## PRSS3 Trypsin-3 in Homo sapiens

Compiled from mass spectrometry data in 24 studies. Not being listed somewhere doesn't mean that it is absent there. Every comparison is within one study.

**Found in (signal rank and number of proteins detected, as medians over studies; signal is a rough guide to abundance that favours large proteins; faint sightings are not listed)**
  exocrine pancreas [#110 of 5800 (2 studies, 16 to 210)]
  pancreas [#84 of 2600 (7 studies, 24 to 2900)]
  pancreatic islets [#130 of 4700 (3 studies, 130 to 1200)]
  exocrine pancreas parenchyma [#290 of 2500 (1 study)]
  feces (microbial community with Homo sapiens) [#150 of 550 (1 study)]
  stool [#160 of 370 (1 study)]
  pancreatic stroma [#420 of 2000 (1 study)]
  feces [#340 of 610 (1 study)]
  pancreatic tumor [#1300 of 8200 (2 studies, 500 to 2200)]
  prostate [#1200 of 2500 (1 study)]
  heart [#1100 of 2000 (1 study)]
  medulla oblongata [#1400 of 2900 (1 study)]
  tonsil [#1300 of 2200 (1 study)]
  anus [#1400 of 2600 (1 study)]
  appendix [#1300 of 2000 (1 study)]
  seminal vesicle [#1300 of 1800 (1 study)]
  Huh7 cells (Homo sapiens with MERS coronavirus) [#3100 of 6900 (1 study)]
  pancreatic cancer cell lines [#2400 of 3500 (1 study)]
  adrenal gland [#2400 of 3600 (1 study)]
  Huh7 cells (Homo sapiens with SARS coronavirus) [#3400 of 6500 (1 study)]
  PSN1 cells [#4400 of 8900 (1 study)]
  Huh7 cells [#4300 of 6900 (1 study)]
  Calu-3 cells (Homo sapiens with Severe acute respiratory syndrome coronavirus 2) [#4600 of 7400 (1 study)]
  Caco-2 cells [#4900 of 7400 (1 study)]
  Calu-3 cells [#5000 of 7400 (1 study)]

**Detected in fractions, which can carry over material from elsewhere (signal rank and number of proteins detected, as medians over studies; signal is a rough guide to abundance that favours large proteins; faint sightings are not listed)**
  A549 cells, late endosomes (Homo sapiens with Influenza A virus) [#170 of 7200 (1 study)]
  A549 cells, early endosomes (Homo sapiens with Influenza A virus) [#270 of 7400 (1 study)]
  BxPC-3 cells, extracellular vesicles [#90 of 650 (1 study)]

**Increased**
  human Calu-3 cells; SARS-CoV-2 infection (24 h) vs mock: 1.3-fold (n=3)
  human U1 promonocytic cells latently infected with HIV-1; DON vs untreated: 1.7-fold (n=3)

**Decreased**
  microdissected parenchymal regions of pancreas from pancreatic ductal adenocarcinoma patients; neoplastic parenchyma vs histologically healthy acinar parenchyma: 35-fold (n=9)
  formalin-fixed paraffin-embedded pancreas tissue from people; acinar cell carcinoma vs normal: 7.2-fold (n=9)
  formalin-fixed paraffin-embedded pancreas tissue from people; pancreatoblastoma vs normal: 230-fold (n=9)
  formalin-fixed paraffin-embedded pancreas tissue from people; pancreatic ductal adenocarcinoma vs normal: 720-fold (n=9)
  formalin-fixed paraffin-embedded pancreas tissue from people; pancreatoblastoma vs acinar cell carcinoma: 33-fold (n=10)

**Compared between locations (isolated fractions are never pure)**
  Homo sapiens A549 cells; late vs early endosomes, infected without amphotericin B: 2-fold higher (n=3)
  Homo sapiens; ductal organoids vs exocrine tissue: 32-fold lower (n=2)
  Homo sapiens; islets vs exocrine tissue, non-pregnant: 11-fold lower (n=6)